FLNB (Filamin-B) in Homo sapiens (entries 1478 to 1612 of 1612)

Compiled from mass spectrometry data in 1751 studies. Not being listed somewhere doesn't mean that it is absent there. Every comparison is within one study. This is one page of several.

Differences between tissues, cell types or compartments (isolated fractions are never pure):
- late vs early endosomes, infected without amphotericin B, in Homo sapiens A549 cells: 2.1× lower (n=3)
- primary adipocytes vs stromal vascular fraction, in Homo sapiens: 6.6× lower (n=7)
- anion exchange early peak vs protein extract, in guanidine-HCl extracts of thoracic aortic aneurysm tissue from patients: 1.8× higher (n=3)
- heparin cation exchange peak vs protein extract, in guanidine-HCl extracts of thoracic aortic aneurysm tissue from patients: 1.8× higher (n=4)
- EV-rich SEC fraction vs bulk protein SEC fraction, in Homo sapiens ascites: 9.7× higher (n=12)
- blood outgrowth endothelial cells vs umbilical vein endothelial cells, both untreated, in Homo sapiens: 1.8× higher (n=3)
- P1 subpopulation vs unfractionated bulk sEVs, in Homo sapiens cardiac progenitor cells extracellular vesicles: 1.9× lower (n=4)
- P3 subpopulation vs unfractionated bulk sEVs, in Homo sapiens cardiac progenitor cells extracellular vesicles: 2× higher (n=4)
- P3 vs P2 subpopulation, in small extracellular vesicles from human cardiac progenitor cell cultures, SEC-separated: 2.5× higher (n=4)
- nucleus vs cytosol, resting cells, in Homo sapiens CD4+ T cells: 4× lower (n=3)
- membrane/organelle fraction vs cytosol, resting cells, in Homo sapiens CD4+ T cells: 3.1× lower (n=3)
- isolated cerebral vessels vs bulk cortical tissue, in cortical brain tissue of healthy adult humans: 3.3× higher (n=4)
- cultured fibroblasts vs cultured keratinocytes, in Homo sapiens: 4.7× lower (n=5)
- exomeres vs extracellular vesicle pellet, 2D culture, in conditioned medium of human DiFi colorectal cancer cells: 2.7× higher (n=3)
- supermeres vs extracellular vesicle pellet, 2D culture, in conditioned medium of human DiFi colorectal cancer cells: 3.2× higher (n=3)
- heavy EVs vs small EVs, in conditioned medium of human DiFi colorectal cancer cells grown in a 3D hollow-fiber bioreactor: 3.4× higher (n=4)
- embryonic stem cells vs foreskin fibroblasts, in Homo sapiens: 14× higher (n=3)
- epithelium overlying fibroblastic foci vs IPF alveoli, in laser-capture microdissected formalin-fixed lung tissue from humans: 1.6× higher (n=11)
- foreskin fibroblasts vs H9 embryonic stem cells, in Homo sapiens: 1.4× higher (n=3)
- nuclear vs cytoplasmic fraction, mock-infected, in Homo sapiens foreskin fibroblasts: 3.5× lower (n=3)
- tumor cell regions vs cancer-associated fibroblast regions, in Homo sapiens: 4.9× lower (n=3)
- HBMEC/ciB vs hCMEC/D3 plasma membrane, in Homo sapiens plasma membrane: 1.5× higher (n=3)
- immortalized HCMEC/D3 cells vs primary HBMVEC, in Homo sapiens: 1.9× lower (n=3)
- HT-29 cells vs iPSCs, in Homo sapiens: 1.9× higher (n=3)
- Huh-7 Lunet hepatoma cells vs HEK293 cells, in Homo sapiens: 1.6× higher (n=4)
- HUVECs vs iPSCs, in Homo sapiens: 6.4× higher (n=3)
- 100,000 g pellet vs 10,000 g pellet, in extracellular vesicles from conditioned medium of human Jurkat cells: 1.5× lower (n=3)
- KURAMOCHI vs CAOV3 cells, in Homo sapiens: 2.7× lower (n=6)
- CD44-negative GLAST-negative oligodendrocyte-like cells vs CD44-positive GLAST-positive astrocyte-like cells, in sorted cells of the IDH1-mutant astrocytoma-derived line LGG275 after growth factor withdrawal: 2× lower (n=3)
- blood vessels vs alveoli, in laser-microdissected formalin-fixed paraffin-embedded lung sections from people with idiopathic pulmonary fibrosis: 3.2× higher (n=3)
- MCF-7 vs HEK293 cells, in Homo sapiens: 2.6× higher (n=3)
- MoVes vs small EVs, in extracellular vesicles from human MDA-MB-231 breast cancer cells: 3.1× higher (n=3)
- extracellular vesicle fraction vs soluble factor fraction, in serum-free conditioned medium of human MRC5 lung fibroblasts: 2.8× lower (n=5)
- hSYN1::dTomato+ neurons vs SOX2::EGFP+ progenitors at day 40, in Homo sapiens: 2× lower (n=3)
- hSYN1::dTomato+ neurons vs SOX2::EGFP+ progenitors at day 60, in Homo sapiens: 1.6× lower (n=3)
- hSYN1::dTomato+ neurons vs SOX2::EGFP+ progenitors at day 90, in Homo sapiens: 1.5× lower (n=3)
- PC3 vs 22RV1 cells, both vehicle controls in full medium, in Homo sapiens: 4.9× higher (n=2)
- RS4;11 B-ALL cells vs EBV B lymphoblastoid cells, in Homo sapiens cell surface: 2.5× higher (n=3)
- SCC-25 cells vs HSC-6 cells, in Homo sapiens: 1.6× lower (n=3)
- tumor cell compartment vs stroma compartment, primary tumor, in Homo sapiens: 6.3× higher (n=12)
- subacromial bursa vs supraspinatus tendon, in Homo sapiens: 1.7× higher (n=7)
- small extracellular vesicles vs cell lysate, in human SW480 colorectal cancer cells: 4.9× higher (n=3)
- large extracellular vesicles vs cell lysate, in human SW480 colorectal cancer cells: 7.1× higher (n=3)
- small membrane-bound remnants vs cell lysate, in human SW480 colorectal cancer cells: 10× higher (n=3)
- small extracellular vesicles vs cell lysate, in human SW620 colorectal cancer cells: 4.1× higher (n=3)
- large extracellular vesicles vs cell lysate, in human SW620 colorectal cancer cells: 5.9× higher (n=3)
- small membrane-bound remnants vs cell lysate, in human SW620 colorectal cancer cells: 3.9× higher (n=3)
- extracellular vesicles vs whole cell lysate, in Homo sapiens trophectoderm stem cells: 1.8× lower (n=6)
- whole adipose tissue vs stromal vascular fraction, in Homo sapiens: 1.5× lower (n=7)

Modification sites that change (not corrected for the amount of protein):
- K847 acetylation (O75369): MS-275 (3 µM, 24 h) vs untreated, in human HAP1 cells: 1.3× higher (n=3)
- S1316 phosphorylation (O75369): vvDD-IL2 vaccinia virus infection vs mock, in human PANC-1 pancreatic carcinoma cells: 1.5× lower (n=4)
- S1505 phosphorylation (O75369): hypoxia and glucose deprivation vs normoxia and glucose-replete, in human 5637 bladder cancer cells: 2.6× lower (n=3)
- S1505 phosphorylation (O75369): Salmonella infection (30 min) vs uninfected, in human HCT116 cells: 1.8× lower (n=3)
- S1505 phosphorylation (O75369): Salmonella infection (2 h) vs uninfected, in human HCT116 cells: 1.7× lower (n=3)
- S1505 phosphorylation (O75369): MRTX1257 (24 h) vs DMSO, in human MIA PaCa-2 pancreatic cancer cells: 1.4× lower (n=4)
- S1505 phosphorylation (O75369): USP7 inhibitor (2 h) vs untreated, in human retinal pigment epithelial cells: 1.9× higher (n=3)
- S1505 phosphorylation (O75369): okadaic acid vs untreated, in human retinal pigment epithelial cells: 2.6× higher (n=3)
- S1505 phosphorylation (O75369): 2 µM rosiglitazone vs solvent control, in differentiated human SGBS adipocytes at day 12: 1.7× lower (n=4)
- S1505 phosphorylation (O75369): differentiated adipocytes (solvent) vs preadipocytes, in differentiated human SGBS adipocytes at day 12 vs human SGBS preadipocytes: 7.7× lower (n=4)
- S1505 phosphorylation (O75369): LB-100 (4 µM, 12 h) vs untreated, in human SW-480 colorectal adenocarcinoma cells: 1.9× higher (n=4)
- S1505 phosphorylation (O75369): MRTX1257 (72 h) vs DMSO, in human SW837 colorectal cancer cells: 1.7× lower (n=4)
- S1505 phosphorylation (O75369): hypoxia and glucose deprivation vs normoxia and glucose-replete, in human T24 bladder cancer cells: 1.9× lower (n=3)
- S1916 phosphorylation (O75369): vvDD-IL2 vaccinia virus infection vs mock, in human PANC-1 pancreatic carcinoma cells: 2× lower (n=4)
- S2107 phosphorylation (O75369): 30 min anti-IgM stimulation vs unstimulated, both with DMSO solvent, in human BL-2 Burkitt lymphoma cells: 2.3× higher (n=2)
- S2107 phosphorylation (O75369): 10% serum (10 min) vs untreated, in human DLD-1 cells: 2.4× higher (n=4)
- S2107 phosphorylation (O75369): MRTX1257 (24 h) vs DMSO, in human NCI-H358 lung cancer cells: 2× lower (n=4)
- S2107 phosphorylation (O75369): 10% serum (10 min) vs untreated, in human HaCaT cells: 4.4× higher (n=4)
- S2107 phosphorylation (O75369): Salmonella infection (30 min) vs uninfected, in human HCT116 cells: 1.8× higher (n=3)
- S2107 phosphorylation (O75369): Salmonella infection for 2 h vs 30 min, in human HCT116 cells: 1.7× lower (n=3)
- S2107 phosphorylation (O75369): 10% serum (10 min) vs untreated, in human MIA PaCa-2 cells: 1.9× higher (n=4)
- S2107 phosphorylation (O75369): cisplatin for 24 h vs untreated, V5 control cells, in human OVCAR5 ovarian cancer cells: 3.3× lower (n=4)
- S2107 phosphorylation (O75369): cisplatin for 24 h vs untreated, V5-CT45 cells, in human OVCAR5 ovarian cancer cells: 4.8× lower (n=4)
- S2107 phosphorylation (O75369): USP7 inhibitor (4 h) vs untreated, in human retinal pigment epithelial cells: 1.9× higher (n=2)
- S2107 phosphorylation (O75369): okadaic acid vs untreated, in human retinal pigment epithelial cells: 1.6× higher (n=3)
- S2107 phosphorylation (O75369): SCF (8 min) vs untreated, in human skin-derived mast cells cultured from skin: 1.7× higher (n=3)
- S2107 phosphorylation (O75369): SCF (30 min) vs untreated, in human skin-derived mast cells cultured from skin: 3.6× higher (n=3)
- S2107 phosphorylation (O75369): SCF (8 min) vs untreated, in human skin-derived mast cells cultured from foreskin tissue: 1.7× higher (n=3)
- S2107 phosphorylation (O75369): SCF (30 min) vs untreated, in human skin-derived mast cells cultured from foreskin tissue: 3.6× higher (n=3)
- S2107 phosphorylation (O75369): LB-100 (4 µM, 12 h) vs untreated, in human SW-480 colorectal adenocarcinoma cells: 3.9× higher (n=4)
- S2107 phosphorylation (O75369): 10 µM L41 (72 h) vs untreated, in human U251 glioblastoma cells: 1.7× lower (n=4)
- S2113 phosphorylation (O75369): 10% serum (10 min) vs untreated, in human DLD-1 cells: 20× lower (n=4)
- S2135 phosphorylation (O75369): 2 µM rosiglitazone vs solvent control, in differentiated human SGBS adipocytes at day 12: 2.3× lower (n=4)
- S2137 phosphorylation (O75369): 2 µM rosiglitazone vs solvent control, in differentiated human SGBS adipocytes at day 12: 2.5× lower (n=4)
- S2298 phosphorylation (O75369): 10% serum (10 min) vs untreated, in human ML-1 cells: 13× lower (n=4)
- S2325 phosphorylation (O75369): 2 µM rosiglitazone vs solvent control, in differentiated human SGBS adipocytes at day 12: quantified only in solvent (n=4)
- S2418 phosphorylation (O75369): 10% serum (10 min) vs untreated, in human ML-1 cells: 2.3× lower (n=4)
- S2465 phosphorylation (O75369): brigatinib (2.5 µM, 24 h) vs untreated, in human OVCAR-8 ovarian cancer cells: 1.4× higher (n=3)
- S2465 phosphorylation (O75369): DYRK1B-SFB overexpression (doxycycline, 36 h) vs DYRK1B control line, in human RPE1 epithelial cells: 1.8× lower (n=2)
- S2465 phosphorylation (O75369): kinase-dead DYRK1A(K188R)-SFB vs wild-type DYRK1A-SFB overexpression, in human RPE-1 retinal pigment epithelial cells: 1.4× higher (n=4)
- S2478 phosphorylation (O75369): hypoxia and glucose deprivation vs normoxia and glucose-replete, in human 5637 bladder cancer cells: 2.7× higher (n=3)
- S2478 phosphorylation (O75369): osimertinib-resistant AZR3 vs sensitive parental, both treated with 50 nM osimertinib for 1 h, in human H1975 lung adenocarcinoma cells: 1.9× higher (n=3)
- S2478 phosphorylation (O75369): osimertinib-resistant AZR4 vs sensitive parental, both treated with 50 nM osimertinib for 1 h, in human H1975 lung adenocarcinoma cells: 1.6× higher (n=3)
- S2478 phosphorylation (O75369): Salmonella infection (30 min) vs uninfected, in human HCT116 cells: 1.8× higher (n=3)
- S2478 phosphorylation (O75369): Salmonella infection (2 h) vs uninfected, in human HCT116 cells: 3.7× higher (n=3)
- S2478 phosphorylation (O75369): Salmonella infection for 2 h vs 30 min, in human HCT116 cells: 2× higher (n=3)
- S2478 phosphorylation (O75369): MRTX1257 (24 h) vs DMSO, in human MIA PaCa-2 pancreatic cancer cells: 1.3× higher (n=4)
- S2478 phosphorylation (O75369): cisplatin for 24 h vs untreated, V5 control cells, in human OVCAR5 ovarian cancer cells: 2.2× lower (n=4)
- S2478 phosphorylation (O75369): cisplatin for 24 h vs untreated, V5-CT45 cells, in human OVCAR5 ovarian cancer cells: 2.7× lower (n=4)
- S2478 phosphorylation (O75369): DYRK1A(WT)-SFB overexpression vs parental, in human RPE-1 retinal pigment epithelial cells: 2× higher (n=4)
- S2478 phosphorylation (O75369): kinase-dead DYRK1A(K188R)-SFB vs wild-type DYRK1A-SFB overexpression, in human RPE-1 retinal pigment epithelial cells: 1.8× lower (n=4)
- S2478 phosphorylation (O75369): 2 µM rosiglitazone vs solvent control, in differentiated human SGBS adipocytes at day 12: 2.6× lower (n=4)
- S2478 phosphorylation (O75369): differentiated adipocytes (solvent) vs preadipocytes, in differentiated human SGBS adipocytes at day 12 vs human SGBS preadipocytes: 3.2× lower (n=4)
- S2478 phosphorylation (O75369): 8 days vs 0 min of differentiation, in human pluripotent stem cells differentiating into cerebral organoids: 1.9× higher (n=4)
- S2478 phosphorylation (O75369): 10 µM ALGERNON (72 h) vs untreated, in human U251 glioblastoma cells: 2.1× higher (n=4)
- S2481 phosphorylation (O75369): MRTX1257 (24 h) vs DMSO, in human NCI-H358 lung cancer cells: 1.3× lower (n=4)
- S2481 phosphorylation (O75369): 10% serum (10 min) vs untreated, in human MIA PaCa-2 cells: 49× lower (n=4)
- S2481 phosphorylation (O75369): okadaic acid vs untreated, in human retinal pigment epithelial cells: 1.7× higher (n=3)
- S2481 phosphorylation (O75369): DYRK1A(WT)-SFB overexpression vs parental, in human RPE-1 retinal pigment epithelial cells: 1.7× higher (n=4)
- S2481 phosphorylation (O75369): kinase-dead DYRK1A(K188R)-SFB vs wild-type DYRK1A-SFB overexpression, in human RPE-1 retinal pigment epithelial cells: 1.4× lower (n=4)
- S833 phosphorylation (O75369): 10% serum (10 min) vs untreated, in human DLD-1 cells: 1.8× higher (n=4)
- S833 phosphorylation (O75369): vvDD-IL2 vaccinia virus infection vs mock, in human PANC-1 pancreatic carcinoma cells: 2.3× lower (n=4)
- S833 phosphorylation (O75369): DYRK1A(WT)-SFB overexpression vs parental, in human RPE-1 retinal pigment epithelial cells: 1.6× higher (n=4)
- S886 phosphorylation (O75369): vvDD-IL2 vaccinia virus infection vs mock, in human PANC-1 pancreatic carcinoma cells: 1.4× lower (n=4)
- S91 phosphorylation (O75369): 10% serum (10 min) vs untreated, in human ML-1 cells: 2.6× lower (n=4)
- S932 phosphorylation (O75369): 10% serum (10 min) vs untreated, in human DLD-1 cells: 2.5× higher (n=4)
- S983 phosphorylation (O75369): hypoxia and glucose deprivation vs normoxia and glucose-replete, in human 5637 bladder cancer cells: quantified only in 5637 normoxia (n=3)
- S983 phosphorylation (O75369): 30 min anti-IgM stimulation vs unstimulated, both with DMSO solvent, in human BL-2 Burkitt lymphoma cells: 1.5× higher (n=2)
- S983 phosphorylation (O75369): Salmonella infection (30 min) vs uninfected, in human HCT116 cells: 1.9× lower (n=3)
- S983 phosphorylation (O75369): calcium ionophore-derived EVs (30 min) vs PBS, in human HMEC-1 microvascular endothelial cells: 2.6× lower (n=3)
- S983 phosphorylation (O75369): MRTX1257 (24 h) vs DMSO, in human MIA PaCa-2 pancreatic cancer cells: 1.4× lower (n=4)
- S983 phosphorylation (O75369): vvDD-IL2 vaccinia virus infection vs mock, in human PANC-1 pancreatic carcinoma cells: 1.9× lower (n=4)
- S983 phosphorylation (O75369): USP7 inhibitor (2 h) vs untreated, in human retinal pigment epithelial cells: 1.8× higher (n=3)
- S983 phosphorylation (O75369): USP7 inhibitor (4 h) vs untreated, in human retinal pigment epithelial cells: 2.1× higher (n=2)
- S983 phosphorylation (O75369): okadaic acid vs untreated, in human retinal pigment epithelial cells: 1.6× higher (n=3)
- S983 phosphorylation (O75369): 1 day vs 0 min of differentiation, in human pluripotent stem cells differentiating into cerebral organoids: 1.3× lower (n=4)
- S983 phosphorylation (O75369): 4 days vs 0 min of differentiation, in human pluripotent stem cells differentiating into cerebral organoids: 1.8× lower (n=4)
- S983 phosphorylation (O75369): 8 days vs 0 min of differentiation, in human pluripotent stem cells differentiating into cerebral organoids: 1.6× lower (n=4)
- S983 phosphorylation (O75369): LB-100 (4 µM, 12 h) vs untreated, in human SW-480 colorectal adenocarcinoma cells: 5.2× higher (n=4)
- S983 phosphorylation (O75369): MRTX1257 (72 h) vs DMSO, in human SW837 colorectal cancer cells: 2.4× lower (n=4)
- T2017 phosphorylation (O75369): 10% serum (10 min) vs untreated, in human DLD-1 cells: 2× lower (n=4)
- T2134 phosphorylation (O75369): 10% serum (10 min) vs untreated, in human cardiac myocytes (HCM) in culture: 2× lower (n=4)
- T2498 phosphorylation (O75369): 10% serum (10 min) vs untreated, in human BT-474 cells: 2.6× higher (n=4)
- Y1530 phosphorylation (O75369): 10% serum (10 min) vs untreated, in human MIA PaCa-2 cells: 5.3× higher (n=4)
- Y2502 tyrosine phosphorylation (O75369): 3-IB-PP1 (120 min) vs DMSO, in human TMD8 B-cell lymphoma cells expressing analog-sensitive CSK-T266G: 1.6× lower (n=2)
- Y632 phosphotyrosine (O75369): ETC-159 (56 h) vs vehicle, in orthotopic xenograft tumours of human HPAF-II pancreatic cancer cells in NSG mice: quantified only in vehicle (n=5)